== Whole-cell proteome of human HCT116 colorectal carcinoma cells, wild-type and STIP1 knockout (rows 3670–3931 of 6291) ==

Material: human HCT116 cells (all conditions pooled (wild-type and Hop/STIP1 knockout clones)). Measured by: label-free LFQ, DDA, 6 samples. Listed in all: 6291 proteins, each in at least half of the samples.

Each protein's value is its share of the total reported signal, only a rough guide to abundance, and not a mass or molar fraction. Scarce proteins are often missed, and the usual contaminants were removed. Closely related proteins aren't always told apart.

Rank	Gene	Protein id	Protein name	Abundance (ppm)	Found in
3670	GABPB1	Q06547	GA-binding protein subunit beta-1	15	6/6
3671	WDR6	Q9NNW5	tRNA (34-2'-O)-methyltransferase regulator WDR6	15	6/6
3672	WASHC5	Q12768	WASH complex subunit 5	15	6/6
3673	TMEM87A	Q8NBN3	Transmembrane protein 87A	15	6/6
3674	TPRG1L	Q5T0D9	Tumor protein p63-regulated gene 1-like protein	15	6/6
3675	SPECC1	Q5M775	Cytospin-B	15	6/6
3676	CYP4F11	Q9HBI6	Cytochrome P450 4F11	15	6/6
3677	CCDC25	Q86WR0	Coiled-coil domain-containing protein 25	15	6/6
3678	PIK3C3	Q8NEB9	Phosphatidylinositol 3-kinase catalytic subunit type 3	15	6/6
3679	APIP	Q96GX9	Methylthioribulose-1-phosphate dehydratase	15	6/6
3680	POLD3	Q15054	DNA polymerase delta subunit 3	15	6/6
3681	STRIP1	Q5VSL9	Striatin-interacting protein 1	15	6/6
3682	AGPAT5	Q9NUQ2	1-acyl-sn-glycerol-3-phosphate acyltransferase epsilon	15	6/6
3683	PLCG1	P19174	1-phosphatidylinositol 4,5-bisphosphate phosphodiesterase gamma-1	15	6/6
3684	MALSU1	Q96EH3	Mitochondrial assembly of ribosomal large subunit protein 1	15	6/6
3685	MID1IP1	Q9NPA3	Mid1-interacting protein 1	15	6/6
3686	STAU2	Q9NUL3	Double-stranded RNA-binding protein Staufen homolog 2	15	6/6
3687	RAB3A	P20336	Ras-related protein Rab-3A	15	6/6
3688	CREB1	P16220	Cyclic AMP-responsive element-binding protein 1	15	6/6
3689	VAMP7	P51809	Vesicle-associated membrane protein 7	15	6/6
3690	MAPK3	P27361	Mitogen-activated protein kinase 3	15	6/6
3691	PMVK	Q15126	Phosphomevalonate kinase	15	6/6
3692	PBXIP1	Q96AQ6	Pre-B-cell leukemia transcription factor-interacting protein 1	15	6/6
3693	VANGL1	Q8TAA9	Vang-like protein 1	15	6/6
3694	MRPL2	Q5T653	Large ribosomal subunit protein uL2m	15	6/6
3695	SURF1	Q15526	Surfeit locus protein 1	15	6/6
3696	BRD7	Q9NPI1	Bromodomain-containing protein 7	15	6/6
3697	TMEM126A	Q9H061	Transmembrane protein 126A	15	6/6
3698	STIM2	Q9P246	Stromal interaction molecule 2	15	6/6
3699	CEPT1	Q9Y6K0	Choline/ethanolaminephosphotransferase 1	15	6/6
3700	EIF2B1	Q14232	Translation initiation factor eIF2B subunit alpha	15	6/6
3701	ASF1A	Q9Y294	Histone chaperone ASF1A	15	6/6
3702	RCC1L	Q96I51	RCC1-like G exchanging factor-like protein	15	6/6
3703	MICB	Q29980	MHC class I polypeptide-related sequence B	14	6/6
3704	SDE2	Q6IQ49	Splicing regulator SDE2	14	6/6
3705	PATJ	Q8NI35	InaD-like protein	14	6/6
3706	UBE2R2	Q712K3	Ubiquitin-conjugating enzyme E2 R2	14	6/6
3707	GIT2	Q14161	ARF GTPase-activating protein GIT2	14	6/6
3708	MRPS28	Q9Y2Q9	Small ribosomal subunit protein bS1m	14	6/6
3709	DICER1	Q9UPY3	Endoribonuclease Dicer	14	6/6
3710	MED29	Q9NX70	Mediator of RNA polymerase II transcription subunit 29	14	6/6
3711	ECD	O95905	Protein ecdysoneless homolog	14	6/6
3712	CACTIN	Q8WUQ7	Splicing factor Cactin	14	6/6
3713	ATG4B	Q9Y4P1	Cysteine protease ATG4B	14	6/6
3714	INPP4B	O15327	Inositol polyphosphate 4-phosphatase type II	14	6/6
3715	RTF2	Q9BY42	Replication termination factor 2	14	6/6
3716	UBP1	Q9NZI7	Upstream-binding protein 1	14	6/6
3717	H6PD	O95479	GDH/6PGL endoplasmic bifunctional protein	14	6/6
3718	POLR2F	P61218	DNA-directed RNA polymerases I, II, and III subunit RPABC2	14	6/6
3719	UBE2E1	P51965	Ubiquitin-conjugating enzyme E2 E1	14	6/6
3720	RRAS2	P62070	Ras-related protein R-Ras2	14	6/6
3721	ACTR1B	P42025	Beta-centractin	14	6/6
3722	SKA3	Q8IX90	Spindle and kinetochore-associated protein 3	14	6/6
3723	MYDGF	Q969H8	Myeloid-derived growth factor	14	6/6
3724	FNBP1L	Q5T0N5	Formin-binding protein 1-like	14	6/6
3725	BRD1	O95696	Bromodomain-containing protein 1	14	6/6
3726	TAF10	Q12962	Transcription initiation factor TFIID subunit 10	14	6/6
3727	TSEN54	Q7Z6J9	tRNA-splicing endonuclease subunit Sen54	14	6/6
3728	DNAJC19	Q96DA6	Mitochondrial import inner membrane translocase subunit TIM14	14	6/6
3729	PNPLA2	Q96AD5	Patatin-like phospholipase domain-containing protein 2	14	6/6
3730	MRPS18C	Q9Y3D5	Small ribosomal subunit protein bS18m	14	6/6
3731	AAMDC	Q9H7C9	Mth938 domain-containing protein	14	6/6
3732	ELMOD2	Q8IZ81	ELMO domain-containing protein 2	14	6/6
3733	LPCAT2	Q7L5N7	Lysophosphatidylcholine acyltransferase 2	14	6/6
3734	DRG2	P55039	Developmentally-regulated GTP-binding protein 2	14	6/6
3735	TOE1	Q96GM8	Target of EGR1 protein 1	14	6/6
3736	FHIP2A	Q5W0V3	FHF complex subunit HOOK interacting protein 2A	14	6/6
3737	THADA	Q6YHU6	tRNA (32-2'-O)-methyltransferase regulator THADA	14	6/6
3738	MPG	P29372	DNA-3-methyladenine glycosylase	14	6/6
3739	MGA	Q8IWI9	MAX gene-associated protein	14	6/6
3740	ELP5	Q8TE02	Elongator complex protein 5	14	6/6
3741	FUCA1	P04066	Tissue alpha-L-fucosidase	14	6/6
3742	PHF2	O75151	Lysine-specific demethylase PHF2	14	6/6
3743	LNPEP	Q9UIQ6	Leucyl-cystinyl aminopeptidase	14	6/6
3744	PSMG2	Q969U7	Proteasome assembly chaperone 2	14	6/6
3745	NAA35	Q5VZE5	N-alpha-acetyltransferase 35, NatC auxiliary subunit	14	6/6
3746	DNAAF10	Q96MX6	Dynein axonemal assembly factor 10	14	6/6
3747	VPS37C	A5D8V6	Vacuolar protein sorting-associated protein 37C	14	6/6
3748	NFYA	P23511	Nuclear transcription factor Y subunit alpha	14	6/6
3749	ARFGEF2	Q9Y6D5	Brefeldin A-inhibited guanine nucleotide-exchange protein 2	14	6/6
3750	ATP6AP2	O75787	Renin receptor	14	6/6
3751	RPS6KA4	O75676	Ribosomal protein S6 kinase alpha-4	14	6/6
3752	EPN2	O95208	Epsin-2	14	6/6
3753	NHSL3	Q9P206	NHS-like protein 3	14	6/6
3754	C9orf78	Q9NZ63	Splicing factor C9orf78	14	6/6
3755	SSH3	Q8TE77	Protein phosphatase Slingshot homolog 3	14	6/6
3756	GLE1	Q53GS7	mRNA export factor GLE1	14	6/6
3757	RAI1	Q7Z5J4	Retinoic acid-induced protein 1	14	6/6
3758	VPS11	Q9H270	Vacuolar protein sorting-associated protein 11 homolog	14	6/6
3759	NUDT12	Q9BQG2	NAD-capped RNA hydrolase NUDT12	14	6/6
3760	VPS33B	Q9H267	Vacuolar protein sorting-associated protein 33B	14	6/6
3761	IKBIP	Q70UQ0	Inhibitor of nuclear factor kappa-B kinase-interacting protein	14	6/6
3762	IGFBP2	P18065	Insulin-like growth factor-binding protein 2	14	6/6
3763	MRPS33	Q9Y291	Small ribosomal subunit protein mS33	14	6/6
3764	MAGI1	Q96QZ7	Membrane-associated guanylate kinase, WW and PDZ domain-containing protein 1	14	6/6
3765	ANKRD40	Q6AI12	Ankyrin repeat domain-containing protein 40	14	6/6
3766	SPG21	Q9NZD8	Maspardin	14	6/6
3767	RELCH	Q9P260	RAB11-binding protein RELCH	14	6/6
3768	TOLLIP	Q9H0E2	Toll-interacting protein	14	6/6
3769	STK10	O94804	Serine/threonine-protein kinase 10	14	6/6
3770	LGALSL	Q3ZCW2	Galectin-related protein	14	6/6
3771	DEF6	Q9H4E7	Differentially expressed in FDCP 6 homolog	14	6/6
3772	TIMM17A	Q99595	Mitochondrial import inner membrane translocase subunit Tim17-A	14	6/6
3773	TCF12	Q99081	Transcription factor 12	14	6/6
3774	AKT1	P31749	RAC-alpha serine/threonine-protein kinase	14	6/6
3775	UQCR10	Q9UDW1	Cytochrome b-c1 complex subunit 9	14	6/6
3776	RNF213	Q63HN8	E3 ubiquitin-protein ligase RNF213	14	6/6
3777	AIFM2	Q9BRQ8	Ferroptosis suppressor protein 1	14	6/6
3778	MAIP1	Q8WWC4	m-AAA protease-interacting protein 1, mitochondrial	14	6/6
3779	ITPK1	Q13572	Inositol-tetrakisphosphate 1-kinase	14	6/6
3780	PRNP	P04156	Major prion protein	14	6/6
3781	SRPK2	P78362	SRSF protein kinase 2	14	6/6
3782	SYT1	P21579	Synaptotagmin-1	14	6/6
3783	NAA20	P61599	N-alpha-acetyltransferase 20	14	6/6
3784	PARP14	Q460N5	Protein mono-ADP-ribosyltransferase PARP14	14	6/6
3785	WDR11	Q9BZH6	WD repeat-containing protein 11	14	6/6
3786	GALM	Q96C23	Galactose mutarotase	14	6/6
3787	THOC6	Q86W42	THO complex subunit 6	14	6/6
3788	RAB5A	P20339	Ras-related protein Rab-5A	14	6/6
3789	HSPA12A	O43301	Heat shock 70 kDa protein 12A	14	6/6
3790	WIPF2	Q8TF74	WAS/WASL-interacting protein family member 2	14	6/6
3791	IQGAP3	Q86VI3	Ras GTPase-activating-like protein IQGAP3	14	6/6
3792	BOLA3	Q53S33	BolA-like protein 3	14	6/6
3793	ABRAXAS2	Q15018	BRISC complex subunit Abraxas 2	14	6/6
3794	NCOA3	Q9Y6Q9	Nuclear receptor coactivator 3	13	6/6
3795	RPL36A	P83881	Large ribosomal subunit protein eL42	13	6/6
3796	PTPRG	P23470	Receptor-type tyrosine-protein phosphatase gamma	13	6/6
3797	RMND5A	Q9H871	E3 ubiquitin-protein transferase RMND5A	13	6/6
3798	RAB5B	P61020	Ras-related protein Rab-5B	13	6/6
3799	SP3	Q02447	Transcription factor Sp3	13	6/6
3800	DUSP11	O75319	RNA/RNP complex-1-interacting phosphatase	13	6/6
3801	FAM120B	Q96EK7	Constitutive coactivator of peroxisome proliferator-activated receptor gamma	13	6/6
3802	TBC1D24	Q9ULP9	TBC1 domain family member 24	13	6/6
3803	MRI1	Q9BV20	Methylthioribose-1-phosphate isomerase	13	6/6
3804	KIF1B	O60333	Kinesin-like protein KIF1B	13	6/6
3805	MED8	Q96G25	Mediator of RNA polymerase II transcription subunit 8	13	6/6
3806	PLD3	Q8IV08	5'-3' exonuclease PLD3	13	6/6
3807	NR2F1	P10589	COUP transcription factor 1	13	6/6
3808	VPS18	Q9P253	Vacuolar protein sorting-associated protein 18 homolog	13	6/6
3809	UAP1	Q16222	UDP-N-acetylhexosamine pyrophosphorylase	13	6/6
3810	STARD9	Q9P2P6	StAR-related lipid transfer protein 9	13	6/6
3811	ABI2	Q9NYB9	Abl interactor 2	13	6/6
3812	ARHGEF12	Q9NZN5	Rho guanine nucleotide exchange factor 12	13	6/6
3813	ATF7IP	Q6VMQ6	Activating transcription factor 7-interacting protein 1	13	6/6
3814	STK26	Q9P289	Serine/threonine-protein kinase 26	13	6/6
3815	POLR1H	Q9P1U0	DNA-directed RNA polymerase I subunit RPA12	13	6/6
3816	TTF2	Q9UNY4	Transcription termination factor 2	13	6/6
3817	SELENOF	O60613	Selenoprotein F	13	6/6
3818	DPH5	Q9H2P9	Diphthine methyl ester synthase	13	6/6
3819	ZNF451	Q9Y4E5	E3 SUMO-protein ligase ZNF451	13	6/6
3820	RBFOX2	O43251	RNA binding protein fox-1 homolog 2	13	6/6
3821	EIF4G3	O43432	Eukaryotic translation initiation factor 4 gamma 3	13	6/6
3822	MLST8	Q9BVC4	Target of rapamycin complex subunit LST8	13	6/6
3823	FYCO1	Q9BQS8	FYVE and coiled-coil domain-containing protein 1	13	6/6
3824	DVL2	O14641	Segment polarity protein dishevelled homolog DVL-2	13	6/6
3825	RPP25L	Q8N5L8	Ribonuclease P protein subunit p25-like protein	13	6/6
3826	ERF	P50548	ETS domain-containing transcription factor ERF	13	6/6
3827	SEC61G	P60059	Protein transport protein Sec61 subunit gamma	13	5/6
3828	RABGGTB	P53611	Geranylgeranyl transferase type-2 subunit beta	13	6/6
3829	DNAH5	Q8TE73	Dynein axonemal heavy chain 5	13	6/6
3830	DCTN3	O75935	Dynactin subunit 3	13	6/6
3831	WFS1	O76024	Wolframin	13	6/6
3832	NSRP1	Q9H0G5	Nuclear speckle splicing regulatory protein 1	13	6/6
3833	ZNF609	O15014	Zinc finger protein 609	13	6/6
3834	WDR45B	Q5MNZ6	WD repeat domain phosphoinositide-interacting protein 3	13	6/6
3835	GOLGA1	Q92805	Golgin subfamily A member 1	13	6/6
3836	REXO4	Q9GZR2	RNA exonuclease 4	13	6/6
3837	NEDD1	Q8NHV4	Protein NEDD1	13	6/6
3838	POLR2K	P53803	DNA-directed RNA polymerases I, II, and III subunit RPABC4	13	6/6
3839	ASCC2	Q9H1I8	Activating signal cointegrator 1 complex subunit 2	13	6/6
3840	NBAS	A2RRP1	NBAS subunit of NRZ tethering complex	13	6/6
3841	MRPL57	Q9BQC6	Large ribosomal subunit protein mL63	13	6/6
3842	PREPL	Q4J6C6	Prolyl endopeptidase-like	13	6/6
3843	GHITM	Q9H3K2	Growth hormone-inducible transmembrane protein	13	6/6
3844	MST1R	Q04912	Macrophage-stimulating protein receptor	13	6/6
3845	SIX4	Q9UIU6	Homeobox protein SIX4	13	6/6
3846	P4HTM	Q9NXG6	Transmembrane prolyl 4-hydroxylase	13	6/6
3847	PPIP5K2	O43314	Inositol hexakisphosphate and diphosphoinositol-pentakisphosphate kinase 2	13	6/6
3848	MORC2	Q9Y6X9	ATPase MORC2	13	6/6
3849	MECR	Q9BV79	Enoyl-[acyl-carrier-protein] reductase, mitochondrial	13	6/6
3850	RPS6KA5	O75582	Ribosomal protein S6 kinase alpha-5	13	6/6
3851	FCF1	Q9Y324	rRNA-processing protein FCF1 homolog	13	6/6
3852	BCL2L1	Q07817	Bcl-2-like protein 1	13	6/6
3853	NFIB	A0A1B0GW37	Nuclear factor 1	13	6/6
3854	UBASH3B	Q8TF42	Ubiquitin-associated and SH3 domain-containing protein B	13	6/6
3855	LSM2	Q9Y333	U6 snRNA-associated Sm-like protein LSm2	13	6/6
3856	PSTPIP2	Q9H939	Proline-serine-threonine phosphatase-interacting protein 2	13	6/6
3857	PURA	Q00577	Transcriptional activator protein Pur-alpha	13	6/6
3858	TAF8	Q7Z7C8	Transcription initiation factor TFIID subunit 8	13	6/6
3859	TPBG	Q13641	Trophoblast glycoprotein	13	6/6
3860	GON7	Q9BXV9	EKC/KEOPS complex subunit GON7	13	6/6
3861	GLMN	Q92990	Glomulin	13	6/6
3862	SLC35F2	Q8IXU6	Solute carrier family 35 member F2	13	6/6
3863	TANK	Q92844	TRAF family member-associated NF-kappa-B activator	13	6/6
3864	MAP1B	P46821	Microtubule-associated protein 1B	13	6/6
3865	FRG1	Q14331	Protein FRG1	13	6/6
3866	BRCC3	P46736	Lys-63-specific deubiquitinase BRCC36	13	6/6
3867	MRGBP	Q9NV56	MRG/MORF4L-binding protein	13	6/6
3868	INTS7	Q9NVH2	Integrator complex subunit 7	13	6/6
3869	TIMMDC1	Q9NPL8	Complex I assembly factor TIMMDC1, mitochondrial	13	6/6
3870	TBC1D2	Q9BYX2	TBC1 domain family member 2A	13	6/6
3871	EDRF1	Q3B7T1	Erythroid differentiation-related factor 1	13	6/6
3872	MRPL51	Q4U2R6	Large ribosomal subunit protein mL51	13	6/6
3873	SRC	P12931	Proto-oncogene tyrosine-protein kinase Src	13	6/6
3874	DLG3	Q92796	Disks large homolog 3	13	6/6
3875	EPHB4	P54760	Ephrin type-B receptor 4	13	6/6
3876	COMMD10	Q9Y6G5	COMM domain-containing protein 10	13	6/6
3877	MCM3AP	O60318	Germinal-center associated nuclear protein	13	6/6
3878	KIF20B	Q96Q89	Kinesin-like protein KIF20B	13	6/6
3879	CDK5	Q00535	Cyclin-dependent kinase 5	13	6/6
3880	TAX1BP3	O14907	Tax1-binding protein 3	13	6/6
3881	TNFRSF6B	O95407	Tumor necrosis factor receptor superfamily member 6B	13	6/6
3882	METTL14	Q9HCE5	N(6)-adenosine-methyltransferase non-catalytic subunit METTL14	13	6/6
3883	FOSL1	P15407	Fos-related antigen 1	13	6/6
3884	PITHD1	Q9GZP4	PITH domain-containing protein 1	13	6/6
3885	FAM83G	A6ND36	Protein FAM83G	13	6/6
3886	PATZ1	Q9HBE1	POZ-, AT hook-, and zinc finger-containing protein 1	13	6/6
3887	COL6A1	P12109	Collagen alpha-1(VI) chain	13	6/6
3888	C5orf24	Q7Z6I8	UPF0461 protein C5orf24	13	6/6
3889	CDK5RAP1	Q96SZ6	Mitochondrial tRNA methylthiotransferase CDK5RAP1	13	6/6
3890	SNAPIN	O95295	SNARE-associated protein Snapin	13	6/6
3891	SP100	P23497	Nuclear autoantigen Sp-100	13	6/6
3892	KIF13B	Q9NQT8	Kinesin-like protein KIF13B	13	6/6
3893	HSF1	Q00613	Heat shock factor protein 1	13	6/6
3894	KIF18A	Q8NI77	Kinesin-like protein KIF18A	13	6/6
3895	DIAPH2	O60879	Protein diaphanous homolog 2	13	6/6
3896	REPIN1	Q9BWE0	DNA-binding protein REPIN1	13	6/6
3897	SLC27A2	O14975	Long-chain fatty acid transport protein 2	13	6/6
3898	JMJD1C	Q15652	Probable JmjC domain-containing histone demethylation protein 2C	13	6/6
3899	FBXL18	Q96ME1	F-box/LRR-repeat protein 18	13	6/6
3900	NR2C2AP	Q86WQ0	Nuclear receptor 2C2-associated protein	12	6/6
3901	CAMSAP3	Q9P1Y5	Calmodulin-regulated spectrin-associated protein 3	12	6/6
3902	PRKCA	P17252	Protein kinase C alpha type	12	6/6
3903	TMF1	P82094	TATA element modulatory factor	12	6/6
3904	DUSP23	Q9BVJ7	Dual specificity protein phosphatase 23	12	6/6
3905	TMED8	Q6PL24	Protein TMED8	12	6/6
3906	IFIT5	Q13325	Interferon-induced protein with tetratricopeptide repeats 5	12	6/6
3907	MED23	Q9ULK4	Mediator of RNA polymerase II transcription subunit 23	12	6/6
3908	TPMT	P51580	Thiopurine S-methyltransferase	12	6/6
3909	RALB	P11234	Ras-related protein Ral-B	12	6/6
3910	MBD2	Q9UBB5	Methyl-CpG-binding domain protein 2	12	6/6
3911	BCL10	O95999	B-cell lymphoma/leukemia 10	12	6/6
3912	GPC4	O75487	Glypican-4	12	6/6
3913	RIMOC1	A6NDU8	RAB7A-interacting MON1-CCZ1 complex subunit 1	12	6/6
3914	SLC39A14	Q15043	Metal cation symporter ZIP14	12	6/6
3915	SMG9	Q9H0W8	Nonsense-mediated mRNA decay factor SMG9	12	6/6
3916	CLN6	Q9NWW5	Ceroid-lipofuscinosis neuronal protein 6	12	6/6
3917	BLOC1S2	Q6QNY1	Biogenesis of lysosome-related organelles complex 1 subunit 2	12	6/6
3918	TSEN2	Q8NCE0	tRNA-splicing endonuclease subunit Sen2	12	6/6
3919	TTC9C	Q8N5M4	Tetratricopeptide repeat protein 9C	12	6/6
3920	SGTB	Q96EQ0	Small glutamine-rich tetratricopeptide repeat-containing protein beta	12	6/6
3921	SIPA1	Q96FS4	Signal-induced proliferation-associated protein 1	12	6/6
3922	DEGS1	O15121	Sphingolipid delta(4)-desaturase DES1	12	6/6
3923	PNMA2	Q9UL42	Paraneoplastic antigen Ma2	12	5/6
3924	SPC25	Q9HBM1	Kinetochore protein Spc25	12	6/6
3925	MIDEAS	Q6PJG2	Mitotic deacetylase-associated SANT domain protein	12	6/6
3926	FN3KRP	Q9HA64	Ketosamine-3-kinase	12	6/6
3927	RHEB	Q15382	GTP-binding protein Rheb	12	6/6
3928	KLF16	Q9BXK1	Krueppel-like factor 16	12	6/6
3929	ERCC3	P19447	General transcription and DNA repair factor IIH helicase/translocase subunit XPB	12	6/6
3930	P3H3	Q8IVL6	Prolyl 3-hydroxylase 3	12	6/6
3931	CYB5A	P00167	Cytochrome b5	12	6/6